== Zbtb20 (Zinc finger and BTB domain-containing protein 20), Mus musculus ==

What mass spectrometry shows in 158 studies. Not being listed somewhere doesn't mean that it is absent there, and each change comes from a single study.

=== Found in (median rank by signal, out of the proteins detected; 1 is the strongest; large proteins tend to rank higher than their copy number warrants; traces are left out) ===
• orthotopic ovarian tumor [no. 420 of 930 (1 study)]
• hepatoma cells [no. 2000 of 8600 (1 study)]
• Hepa 1-6 cells [no. 1900 of 7800 (1 study)]
• thoracic aorta [no. 2000 of 7900 (1 study)]
• hepatocytes [no. 1900 of 7100 (2 studies, 1600 to 2200)]
• glomeruli [no. 2400 of 9700 (1 study)]
• astrocytes [no. 2200 of 6800 (2 studies, 1400 to 2900)]
• podocytes [no. 2300 of 7400 (1 study)]
• GT1-7 cells [no. 1700 of 4200 (1 study)]
• cortical astrocytes [no. 2200 of 6500 (1 study)]
• primary myoblasts [no. 2000 of 5000 (2 studies, 1900 to 2100)]
• cortical cultures [no. 2000 of 4200 (1 study)]
• hippocampal neurons [no. 2600 of 7300 (2 studies, 1700 to 3500)]
• aortic root [no. 1600 of 2400 (1 study)]
• heart [no. 2300 of 4800 (5 studies, 1900 to 3600)]
• neural stem cells [no. 2100 of 4000 (1 study)]
• cortico-hippocampal neurons [no. 2100 of 4000 (1 study)]
• muscle stem cells [no. 2600 of 5900 (2 studies, 1800 to 3400)]
• cortical GFP-negative cells [no. 2300 of 4700 (1 study)]
• dentate gyrus granule cell layer [no. 2100 of 3700 (1 study)]
• spleen [no. 3300 of 8800 (2 studies, 1800 to 4800)]
• glomerulus [no. 2800 of 6100 (3 studies, 2300 to 3100)]
• liver [no. 2700 of 5700 (45 studies, middle half 2200 to 3200)]
• forebrain [no. 3100 of 7600 (1 study)]
• reprogrammed hepatocytes [no. 2200 of 3800 (1 study)]
• brain endothelial cells [no. 2900 of 6400 (2 studies, 2700 to 3100)]
• heart left ventricle [no. 2900 of 5100 (1 study)]
• epididymal white adipose tissue [no. 3300 of 6700 (2 studies, 2900 to 3700)]
• lung [no. 3200 of 6600 (9 studies, middle half 2700 to 4400)]
• kidney [no. 3000 of 5800 (14 studies, middle half 1900 to 3500)]
• soleus muscle [no. 2800 of 4800 (1 study)]
• cardiomyocytes [no. 3100 of 5800 (2 studies, 2700 to 3500)]
• pancreatic islets [no. 3800 of 8500 (2 studies, 3300 to 4200)]
• spinal cord stem cell cultures [no. 2900 of 4900 (1 study)]
• subcutaneous white adipose tissue [no. 3500 of 7100 (2 studies, 3500 to 3600)]
• kidney glomerulus [no. 4100 of 8800 (1 study)]
• skeletal muscle [no. 3400 of 6100 (2 studies, 2300 to 4400)]
• NSC-34 cells [no. 3500 of 6300 (1 study)]
• cancer-associated fibroblasts [no. 3300 of 5500 (1 study)]
• kidney tubules [no. 3500 of 6100 (2 studies, 2500 to 4600)]
• right atrium [no. 3400 of 5500 (2 studies, 3300 to 3500)]
• brown adipose tissue [no. 3600 of 6100 (3 studies, 3100 to 4800)]
• adipose tissue [no. 3700 of 6500 (1 study)]
• ovary [no. 3800 of 6900 (2 studies, 2400 to 5200)]
• gonadal adipose tissue [no. 3700 of 6400 (1 study)]
• left atrium [no. 3400 of 5300 (2 studies, 3300 to 3400)]
• cortical neurons [no. 3500 of 5500 (2 studies, 3300 to 3600)]
• lung tumor [no. 3500 of 5500 (1 study)]
• cortical neurons (Mus musculus with West Nile virus) [no. 3400 of 4800 (1 study)]
• hippocampus [no. 4200 of 6900 (6 studies, 3700 to 5300)]
• N9 microglia [no. 4000 of 6300 (1 study)]
• MIN6 cells [no. 4600 of 8300 (1 study)]
• testis [no. 4900 of 9600 (2 studies, 4500 to 5400)]
• fibroblasts [no. 4600 of 7900 (1 study)]
• brain [no. 4200 of 6800 (6 studies, 2400 to 6400)]
• cerebellum [no. 4200 of 6300 (2 studies, 4000 to 4300)]
• B cells [no. 4500 of 7500 (1 study)]
• hypothalamus [no. 4300 of 6700 (2 studies, 4200 to 4400)]
• diaphragm [no. 4100 of 6100 (1 study)]
• subcutaneous adipose tissue [no. 5000 of 8700 (1 study)]
• tenocytes [no. 4300 of 6200 (1 study)]
• microglia [no. 4700 of 7200 (4 studies, 3600 to 5000)]
• CD8+ T cells [no. 5200 of 7700 (1 study)]
• C2C12 cells [no. 5000 of 7200 (1 study)]
• thalamus [no. 5600 of 8800 (1 study)]
• visceral adipose tissue [no. 5600 of 8700 (1 study)]
• embryonic fibroblasts [no. 6200 of 9000 (1 study)]

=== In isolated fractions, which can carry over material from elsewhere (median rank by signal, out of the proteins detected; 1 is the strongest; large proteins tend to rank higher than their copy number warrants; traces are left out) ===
• liver, pericentric heterochromatin [no. 110 of 2100 (1 study)]
• liver, nucleus [no. 370 of 2800 (1 study)]
• liver, nuclear extract [no. 1400 of 6500 (1 study)]
• kidney, nuclear extract [no. 1900 of 7200 (1 study)]

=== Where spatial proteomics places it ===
• nucleus [liver]

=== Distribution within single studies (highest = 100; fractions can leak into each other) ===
• kidney 100, liver 67, brain 27
• microglia 100, cultured microglia 6
• liver 100, kidney 91, brain 50
• septum 100, hippocampus 85, olfactory bulb 61, striatum 56, down to frontal cortex 33

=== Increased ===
• smooth muscle Srf knockout vs Cre-negative control — whole aorta of Srf-floxed mice treated with tamoxifen — 1.9× (n=6)
• 4 weeks vs 1 week of age — kidney of C57BL/6J mice — 1.9× (n=10)
• 4 weeks vs 1 week of age — liver of C57BL/6J mice — 3.8× (n=10)
• osmotic stress (sucrose 450 mosm/L, 24 h) vs control medium, both mock transfected — mouse embryonic fibroblast (MEF) cells — 2.3× (n=5)
• osmotic stress (sucrose 450 mosm/L, 24 h) vs control medium, both Bpgm knockdown — mouse embryonic fibroblast (MEF) cells — 2× (n=5)
• tirapazamine-resistant subline (kept in 5 µM tirapazamine) vs parental line — mouse MH22a hepatoma cells — 1.7× (n=3)
• ERK inhibitor (24 h) vs DMSO — primary myoblasts isolated from mouse gastrocnemius muscle and expanded in culture — 1.8× (n=3)

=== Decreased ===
• TLR9 ligand added vs none, in wild-type B cells stimulated with anti-IgM and anti-CD40 — splenic CD23+ B cells from mice, purified and stimulated in vitro — 4.1× (n=4)
• TLR9 ligand added vs none, in Rock1 knockout B cells stimulated with anti-IgM and anti-CD40 — splenic CD23+ B cells from mice, purified and stimulated in vitro — 3.3× (n=4)
• CD3/CD28 stimulation for 48 h vs not stimulated, Foxk1 knockout — CD8+ T cells from wild-type mice — 2.2× (n=4)
• DSS colitis day 80 vs healthy — decellularized extracellular matrix of colon from mice — 1.5× (n=5)
• medium from Atg7 knockout adipocytes vs medium from wild type adipocytes, both on high-fat diet — medium conditioned for 24 h by gonadal white adipose tissue adipocytes from high-fat-diet-fed mice — 2.2× (n=4)
• 6-AN/Cys@ZIF-8 (24 h) vs untreated — mouse Hepa1-6 hepatoma cells — 2× (n=4)
• CCl4 vs olive oil control — liver of male C57BL/6 mice — 1.4× (n=3)
• liver-specific Lonp1 knockout vs wild type — liver of mice — 2.9× (n=3)
• long-acting glucagon analogue vs vehicle, chow diet — liver of mice — quantified only in chow vehicle (n=4)
• Ndufs4 knockout vs non-targeting control — allograft tumors of mouse melanoma cells grown in C57BL/6 mice — 1.6× (n=4)
• Pkp2 conditional knockout vs control — right ventricle of mice — 1.5× (n=5)
• imiquimod with vehicle gel vs vehicle gel only — back skin of adult mice — 1.9× (n=6)
• smooth muscle-specific LRP1 knockout vs wild type — superior mesenteric artery of 14-week-old mice — quantified only in wild type (n=4)

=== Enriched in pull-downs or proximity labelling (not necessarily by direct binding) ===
• MECP2 BioID pull-down vs luciferase BioID control — BioID streptavidin pull-downs from cultured mouse cortical neurons — 2.1× (n=3)
• BMAL1 pull-down vs control IgG — anti-BMAL1, anti-CLOCK and control IgG chromatin pull-downs from crosslinked nuclear extracts of kidney of adult C57BL/6N mice — 5.3× (n=4)
• BMAL1 pull-down vs IgG, nucleoplasmic fraction at ZT8 — pull-downs from nucleoplasmic fractions of livers of wild-type mice vs pull-downs from pooled nucleoplasmic and nucleolar fractions of livers of wild-type mice — 4.3× (n=4)
• BMAL1 pull-down vs IgG, nucleolar fraction at ZT8 — pull-downs from nucleolar fractions of livers of wild-type mice vs pull-downs from pooled nucleoplasmic and nucleolar fractions of livers of wild-type mice — 5× (n=4)
• GST-Zfp697 pull-down vs GST alone — GST pull-downs from nuclear extracts of livers of adult male C57BL/6N mice — quantified only in GST-Zfp697 (n=3)
• BMAL1 pull-down vs control IgG — anti-BMAL1, anti-CLOCK and control IgG chromatin pull-downs from crosslinked nuclear extracts of liver of adult C57BL/6N mice — 4.1× (n=4)
• PROX1 pull-down vs control IgG — anti-PROX1 and control IgG chromatin pull-downs from crosslinked nuclear extracts of liver of adult C57BL/6N mice — 3.8× (n=4)

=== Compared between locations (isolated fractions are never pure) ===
• dentate gyrus granule cells vs CA pyramidal cells — Mus musculus — 3.2× higher (n=2)
• kidney vs brain — Mus musculus — 3.6× higher (n=2)
• kidney vs brain — Mus musculus — 1.8× higher (n=2)
• left atrium vs left ventricle — heart tissue of mice — 3.9× higher (n=3)
• liver vs brain — Mus musculus — 2.4× higher (n=2)
• liver vs brain — Mus musculus — 2× higher (n=2)
• lung vs liver, ZT7 — Mus musculus nuclear extract — 4.4× lower (n=3)
• mesangial cells vs endothelial cells — Mus musculus — 1.5× higher (n=5)

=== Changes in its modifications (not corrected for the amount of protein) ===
• S221 phosphorylation (Q8K0L9): 32 °C vs 37 °C, both in 350 mOsm/l medium — quiescent primary lung fibroblasts from mice, grown to confluence in culture — 1.8× higher (n=2)
• S225 phosphorylation (Q8K0L9): HBSS starvation (1 h) vs fed DMEM, in ULK1-re-expressing cells — ULK1/ULK2 double knockout mouse embryonic fibroblasts — 1.8× lower (n=5)
• S353 phosphorylation (Q8K0L9): pilocarpine-induced status epilepticus vs mock treatment, both 4 h after, diazepam given to both — hippocampus of adult male C57BL/6N mice — 1.5× lower (n=4)
• S432 phosphorylation (Q8K0L9): TNF vs untreated, both insulin-stimulated — mouse 3T3-L1 adipocytes differentiated in culture — 1.6× lower (n=4)
• T305 phosphorylation (Q8K0L9): long-acting glucagon analogue vs vehicle, chow diet — liver of mice — 2.5× lower (n=4)
• T357 phosphorylation (Q8K0L9): pilocarpine-induced status epilepticus vs mock treatment, both 4 h after, diazepam given to both — hippocampus of adult male C57BL/6N mice — 1.9× lower (n=4)
• T360 phosphorylation (Q8K0L9): dexamethasone vs untreated, both unstimulated — mouse 3T3-L1 adipocytes differentiated in culture — 2.5× lower (n=4)